# Homo sapiens SOD1 – Superoxide dismutase [Cu-Zn] (entries 1 to 266 of 1333)

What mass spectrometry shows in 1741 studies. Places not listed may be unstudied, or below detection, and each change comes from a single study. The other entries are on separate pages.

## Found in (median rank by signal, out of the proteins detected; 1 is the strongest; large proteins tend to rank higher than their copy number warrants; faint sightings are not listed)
* germinal vesicle oocytes  #12 of 6000 (1 study)
* 2-cell embryo  #15 of 6100 (1 study)
* HEK293T cells (Homo sapiens with Severe acute respiratory syndrome coronavirus 2)  #17 of 5200 (1 study)
* right ventricle myocardium  #20 of 2600 (1 study)
* telencephalic organoids  #30 of 5900 (1 study)
* blastocyst  #40 of 5800 (1 study)
* adrenal medulla  #26 of 2400 (1 study)
* CA1 region of hippocampus  #44 of 5300 (1 study)
* intestine  #28 of 2200 (1 study)
* HEK293 Flp-In cells  #61 of 8400 (1 study)
* endometrium  #43 of 4000 (1 study)
* hepatocyte spheroids  #39 of 3200 (3 studies, 30 to 330)
* SW1990 cells  #58 of 7000 (1 study)
* LP-1 cells  #63 of 8100 (1 study)
* Flp-In 293 cells  #62 of 7700 (1 study)
* lymph node  #32 of 2000 (1 study)
* temporal lobe  #44 of 3800 (1 study)
* hippocampus  #48 of 4100 (4 studies, 29 to 110)
* LGG275 astrocytoma cells  #55 of 5300 (1 study)
* entorhinal cortex  #54 of 4800 (1 study)
* dorsolateral prefrontal cortex  #42 of 2800 (1 study)
* perirhinal cortex  #56 of 4900 (1 study)
* cultured adipocytes  #63 of 6000 (1 study)
* retina  #53 of 4100 (2 studies, 49 to 57)
* UT-7 cells  #64 of 5900 (1 study)
* Mast97 cells  #79 of 8700 (1 study)
* metastatic pancreatic ductal adenocarcinoma tumor  #71 of 7000 (1 study)
* SK-N-BE(2)-C cells  #59 of 4700 (1 study)
* LNCaP AI cells  #72 of 6700 (1 study)
* cerebellar cortex  #34 of 1500 (1 study)
* OPM-2 cells  #81 of 8100 (1 study)
* nasal epithelium ALI culture  #59 of 4300 (1 study)
* B-ALL cells  #39 of 1800 (1 study)
* hepatocyte-like cells  #54 of 3300 (1 study)
* dermal interstitial fluid  #34 of 1300 (1 study)
* myocardium  #51 of 2800 (1 study)
* head and neck squamous cell carcinoma tumor  #92 of 9200 (1 study)
* medulla oblongata  #53 of 2900 (1 study)
* iPSC-derived midbrain dopaminergic neurons  #81 of 6800 (2 studies, 62 to 100)
* Huh7 xenograft tumor (Homo sapiens with Mus musculus)  #67 of 4400 (1 study)
* IMR-32 cells  #57 of 3200 (1 study)
* jejunal mucosa  #82 of 6400 (1 study)
* MAST109 cells  #99 of 8700 (1 study)
* KCNR cells  #100 of 8700 (1 study)
* chronic lymphocytic leukemia cells  #67 of 3800 (3 studies, 28 to 340)
* differentiated neurons  #62 of 3200 (1 study)
* MEG-01 cells  #94 of 7300 (2 studies, 6 to 180)
* liver  #76 of 4700 (20 studies, middle half 37 to 410)
* SiHa cells (Homo sapiens with Human papillomavirus type 16)  #69 of 3900 (1 study)
* H4 cells  #79 of 5100 (1 study)
* KG-1a cells  #88 of 6000 (1 study)
* Kasumi-1 cells  #77 of 4500 (3 studies, 44 to 160)
* nasal epithelium ALI culture (Homo sapiens with Severe acute respiratory syndrome coronavirus 2)  #76 of 4300 (1 study)
* thrombus  #56 of 2300 (1 study)
* sweat  #36 of 920 (2 studies, 34 to 37)
* MCF7-TR cells  #42 of 1300 (1 study)
* SU-DIPGXIII cells  #61 of 2600 (1 study)
* motor cortex  #66 of 3000 (1 study)
* CaOV3 cells  #85 of 5000 (1 study)
* HEL cells  #89 of 5500 (1 study)
* mobilized peripheral blood CD34+ cells  #110 of 8300 (1 study)
* jejunal enteroids  #99 of 6700 (1 study)
* H1299 cells  #100 of 7300 (3 studies, 83 to 400)
* jejunal enterocytes  #98 of 6200 (1 study)
* iPSC-derived myoblasts  #95 of 5700 (1 study)
* SK-BR-3 cells  #84 of 4500 (2 studies, 36 to 130)
* parietal cortex  #77 of 3700 (1 study)
* dental pulp stem cells  #84 of 4400 (1 study)
* ALL-SIL cells  #75 of 3300 (1 study)
* red blood cells  #29 of 490 (9 studies, middle half 20 to 41)
* RPMI-8226 cells  #92 of 4900 (3 studies, 62 to 320)
* occipital cortex  #82 of 3800 (1 study)
* double-positive cells  #100 of 5800 (1 study)
* KURAMOCHI cells  #96 of 5100 (1 study)
* reticulocytes  #46 of 1200 (1 study)
* cartilage chondrocytes  #75 of 3100 (1 study)
* OVCAR-3 cells  #120 of 7300 (3 studies, 44 to 1800)
* thymus  #75 of 3100 (1 study)
* adipose tissue mast cells  #74 of 3000 (1 study)
* RS4;11 cells  #100 of 5800 (1 study)
* leukemic stem/progenitor cells  #120 of 7800 (1 study)
* H226 cells  #77 of 3100 (1 study)
* A549-ACE2 cells (Homo sapiens with Severe acute respiratory syndrome-related coronavirus)  #100 of 5700 (1 study)
* brain  #92 of 4300 (6 studies, 31 to 1000)
* A549-ACE2 cells (Homo sapiens with Severe acute respiratory syndrome coronavirus 2)  #110 of 5700 (3 studies, 100 to 3200)
* LM3 cells  #100 of 5300 (1 study)
* paraganglioma  #84 of 3500 (1 study)
* anterior lens capsule  #110 of 5500 (1 study)
* neurons  #110 of 5800 (1 study)
* HEL92.1.7 cells  #110 of 5800 (1 study)
* HUVEC-CS cells  #120 of 5900 (1 study)
* frontal cortex  #88 of 3500 (6 studies, 21 to 1000)
* pericytes (Homo sapiens with Severe acute respiratory syndrome coronavirus 2)  #120 of 6500 (1 study)
* iPSC-derived dopaminergic neurons  #140 of 8800 (1 study)
* T-ALL cells  #110 of 4800 (2 studies, 81 to 130)
* NT2 cells  #120 of 6100 (2 studies, 100 to 140)
* QH cells  #92 of 3500 (1 study)
* HFF-1 cells (Homo sapiens with Monkeypox virus)  #86 of 3000 (1 study)
* A549-ACE2 cells  #120 of 5700 (3 studies, 110 to 3400)
* vertebra  #120 of 5700 (1 study)
* CD8+ T cell clones  #84 of 2800 (1 study)
* femoral artery  #96 of 3600 (1 study)
* T cells  #92 of 3300 (6 studies, 37 to 590)
* pericytes (Homo sapiens with Human immunodeficiency virus 1 with Severe acute respiratory syndrome coronavirus 2)  #130 of 6500 (1 study)
* LPS141 cells  #130 of 6600 (1 study)
* T-REx-293 cells  #140 of 7100 (2 studies, 78 to 190)
* induced regulatory T cells  #96 of 3500 (1 study)
* stem cell-derived cerebral organoids  #120 of 5600 (1 study)
* feces  #41 of 610 (1 study)
* pluripotent stem cell-derived neurons  #110 of 4100 (1 study)
* neural retina  #48 of 810 (1 study)
* liver perfusate  #22 of 170 (1 study)
* CD34+ hematopoietic stem/progenitor cells  #140 of 7000 (1 study)
* SW48 cells  #99 of 3400 (1 study)
* type 1 skeletal muscle fibers  #74 of 1900 (1 study)
* seminal vesicle  #73 of 1800 (1 study)
* KARPAS-45 cells  #99 of 3400 (1 study)
* PANC-1 and stellate cell co-culture  #82 of 2200 (1 study)
* NIH:OVCAR-3 cells  #120 of 4900 (1 study)
* HGEK-16 gingival keratinocytes (Homo sapiens with Aggregatibacter aphrophilus)  #100 of 3300 (1 study)
* skin mast cells  #96 of 2900 (1 study)
* KG-1 cells  #140 of 6000 (1 study)
* Merkel cell carcinoma xenograft tumor (Homo sapiens with Mus musculus)  #180 of 11000 (1 study)
* HGEK-16 gingival keratinocytes (Homo sapiens with Aggregatibacter actinomycetemcomitans)  #100 of 3300 (1 study)
* umbilical cord blood  #86 of 2200 (1 study)
* MD55A3 cells  #160 of 7700 (1 study)
* NCI-H2030 cells  #140 of 5600 (2 studies, 93 to 190)
* KGN cells  #120 of 4100 (3 studies, 79 to 120)
* trigeminal ganglion  #89 of 2300 (1 study)
* type 2 skeletal muscle fibers  #82 of 1900 (1 study)
* Jurkat cells  #140 of 5600 (19 studies, middle half 86 to 420)
* HSB-2 cells  #110 of 3300 (1 study)
* ECRF24 cells  #110 of 3300 (1 study)
* subcutaneous adipose tissue  #110 of 3100 (4 studies, 39 to 410)
* liver metastasis  #160 of 7000 (1 study)
* H460 cells  #130 of 4800 (2 studies, 77 to 190)
* conventional CD4+ T cells  #110 of 3000 (1 study)
* OCI-AML5 cells  #150 of 5900 (1 study)
* articular chondrocytes  #120 of 4000 (2 studies, 120 to 130)
* cerebral cortex  #150 of 5500 (5 studies, 42 to 490)
* endothelial colony forming cells  #180 of 8300 (1 study)
* soleus muscle  #140 of 4700 (2 studies, 65 to 210)
* OCI-AML3 cells  #130 of 4300 (3 studies, 110 to 180)
* peripheral blood leukocytes  #130 of 4100 (1 study)
* CD3+ T cells  #110 of 3100 (1 study)
* OCI-AML2 cells  #140 of 5200 (2 studies, 120 to 170)
* OVCAR-8 cells  #160 of 6000 (3 studies, 140 to 430)
* NCI-H1650 cells  #120 of 3300 (1 study)
* olfactory bulb  #110 of 3000 (2 studies, 55 to 170)
* VL-17A cells  #160 of 6100 (1 study)
* AsPC-1 cells  #140 of 4600 (2 studies, 98 to 180)
* cardiac endothelial cells  #190 of 8400 (1 study)
* colon cancer cells  #160 of 6100 (1 study)
* OMM2.5 cells  #120 of 3400 (1 study)
* lung endothelial cells  #190 of 8500 (1 study)
* kidney endothelial cells  #190 of 8500 (1 study)
* air-liquid interface bronchial epithelial cultures (Homo sapiens with Rhinovirus C)  #92 of 1900 (1 study)
* K562 cells  #160 of 6100 (21 studies, middle half 90 to 300)
* pelvis  #160 of 5400 (1 study)
* H1944 cells  #110 of 2700 (1 study)
* left atrium  #160 of 5300 (1 study)
* H441 cells  #190 of 7600 (3 studies, 130 to 470)
* liver endothelial cells  #200 of 8400 (1 study)
* blood outgrowth endothelial cells  #200 of 8300 (1 study)
* Caco-2 cells  #150 of 4700 (6 studies, 64 to 1800)
* brown adipocytes  #120 of 3100 (1 study)
* hippocampal graft (Homo sapiens with Mus musculus)  #190 of 7600 (1 study)
* naive B cells  #120 of 3300 (2 studies, 84 to 170)
* HGEK-16 gingival keratinocytes (Homo sapiens with Aggregatibacter aphrophilus with Aggregatibacter actinomycetemcomitans)  #130 of 3300 (1 study)
* KKU-100 cells  #25 of 130 (1 study)
* Ewing sarcoma cells  #190 of 7300 (1 study)
* ERα-CALUX cells  #150 of 4700 (1 study)
* heart  #120 of 2800 (5 studies, 62 to 970)
* pancreatic β-like cell spheroids  #110 of 2400 (1 study)
* hepatocytes  #140 of 3500 (7 studies, 16 to 210)
* HGEK-16 gingival keratinocytes  #130 of 3100 (1 study)
* decidua  #99 of 1900 (1 study)
* SaOS-2 cells  #170 of 5400 (2 studies, 32 to 300)
* ML-2 cells  #170 of 5800 (1 study)
* PLB-985 cells  #180 of 5900 (1 study)
* AGS cells  #170 of 5300 (3 studies, 160 to 600)
* MM.1S cells  #170 of 5600 (8 studies, middle half 75 to 220)
* PeTa cells  #140 of 3700 (1 study)
* kidney organoids  #140 of 3800 (2 studies, 55 to 230)
* U-937 cells  #160 of 4900 (7 studies, 45 to 420)
* high-grade glioma  #140 of 3500 (2 studies, 81 to 190)
* iPSC-derived cardiomyocyte differentiation culture  #150 of 4400 (1 study)
* ME-1 cells  #180 of 5800 (1 study)
* ovarian tumor  #200 of 7300 (3 studies, 120 to 480)
* regulatory T cells  #130 of 3100 (1 study)
* P12-ICHIKAWA cells  #140 of 3300 (1 study)
* OVSAHO cells  #170 of 5000 (1 study)
* vertebral bone marrow  #66 of 760 (1 study)
* A375R cells  #180 of 5600 (1 study)
* brain endothelial cells  #220 of 8500 (1 study)
* thoracic aorta  #200 of 6800 (1 study)
* HEK293T cells  #170 of 5100 (46 studies, middle half 110 to 380)
* luminal progenitor cells  #180 of 5800 (1 study)
* dentate gyrus  #170 of 4900 (1 study)
* A-498 cells  #180 of 5300 (2 studies, 100 to 250)
* anus  #120 of 2600 (1 study)
* microglia  #210 of 7200 (1 study)
* WaGa cells (Homo sapiens with Merkel cell polyomavirus)  #160 of 4200 (1 study)
* epidermis of skin equivalent  #150 of 3700 (1 study)
* visceral adipose tissue  #120 of 2300 (3 studies, 39 to 420)
* DAOY cells  #190 of 5900 (2 studies, 59 to 320)
* aortic valve  #150 of 3800 (1 study)
* melanoma  #210 of 7300 (3 studies, 110 to 1800)
* PEER cells  #150 of 3400 (1 study)
* enteroids  #200 of 6300 (1 study)
* hESC-derived organoids  #210 of 7200 (1 study)
* KMS-34 cells  #170 of 4700 (1 study)
* testicular peritubular cells  #130 of 2600 (2 studies, 120 to 140)
* SKM-1 cells  #200 of 6000 (1 study)
* EOL-1 cells  #200 of 5900 (1 study)
* MV4-11 cells  #200 of 6300 (6 studies, 45 to 2400)
* lung microvascular endothelial cells  #170 of 4600 (1 study)
* infrarenal aorta  #120 of 2300 (1 study)
* Hs68 cells  #88 of 1200 (1 study)
* SK-N-BE(2) cells  #210 of 6600 (2 studies, 140 to 280)
* MIA PaCa-2 cells  #190 of 5100 (13 studies, middle half 75 to 410)
* peripheral blood mononuclear cells  #210 of 5900 (5 studies, 69 to 600)
* bronchoalveolar lavage fluid (Homo sapiens with Severe acute respiratory syndrome coronavirus 2)  #72 of 720 (1 study)
* stool  #52 of 370 (1 study)
* SIG-M5 cells  #210 of 5800 (1 study)
* tear fluid  #140 of 2700 (6 studies, 81 to 280)
* U1 cells (Homo sapiens with Human immunodeficiency virus 1)  #220 of 6400 (1 study)
* bronchial epithelial cells (Homo sapiens with Severe acute respiratory syndrome coronavirus 2)  #200 of 5400 (1 study)
* frontal lobe  #150 of 3000 (1 study)
* Caki-2 cells  #130 of 2100 (2 studies, 93 to 160)
* SNU-475 cells  #89 of 1000 (1 study)
* bronchial epithelial cells (Homo sapiens with Severe acute respiratory syndrome-related coronavirus)  #200 of 5400 (1 study)
* prostate cancer cells  #240 of 7100 (3 studies, 65 to 2700)
* skeletal muscle fibers  #130 of 2200 (7 studies, 82 to 340)
* brain organoids (Homo sapiens with Oropouche virus)  #200 of 5200 (1 study)
* kidney perfusate  #50 of 310 (1 study)
* menstrual blood-derived mesenchymal stem cells  #100 of 1300 (1 study)
* EBC-1 cells  #200 of 5000 (2 studies, 150 to 250)
* appendix  #130 of 2000 (1 study)
* HPB-ALL cells  #160 of 3200 (1 study)
* tumor interstitial fluid  #110 of 1400 (2 studies, 63 to 150)
* HD-MB03 cells  #190 of 4300 (2 studies, 92 to 280)
* hCMEC/D3 cells  #210 of 5500 (2 studies, 170 to 250)
* Calu-3 cells (Homo sapiens with Severe acute respiratory syndrome coronavirus 2)  #250 of 7400 (4 studies, 130 to 1200)
* H1975 cells  #160 of 3000 (1 study)
* brainstem  #180 of 4000 (1 study)
* SH-SY5Y cells  #240 of 7100 (16 studies, middle half 160 to 500)
* ileum  #170 of 3500 (1 study)
* semen  #100 of 1300 (2 studies, 53 to 150)
* skull bone marrow  #190 of 4300 (1 study)
* pancreatic ductal adenocarcinoma xenograft (Homo sapiens with Mus musculus)  #160 of 2800 (1 study)
* ACHN cells  #170 of 3400 (1 study)
* dental pulp  #87 of 870 (1 study)
* retinal pigment epithelium  #250 of 7100 (1 study)
* gastric cancer cell lines  #260 of 7500 (1 study)
* CD4+ T cells  #210 of 5200 (4 studies, 75 to 1700)
* coronary artery smooth muscle cells  #180 of 3600 (2 studies, 120 to 240)
* OV81.2 cells  #250 of 7200 (1 study)
* WM239A cells  #250 of 7200 (1 study)
* HK-2 cells  #200 of 4600 (2 studies, 140 to 270)
* CCRF-CEM cells  #180 of 3600 (1 study)
* NLF cells  #180 of 3600 (1 study)
* brainstem organoids  #170 of 3000 (1 study)
* LS180 cells  #320 of 11000 (1 study)
* right atrial appendage  #190 of 3900 (1 study)
* MOLT-16 cells  #180 of 3400 (1 study)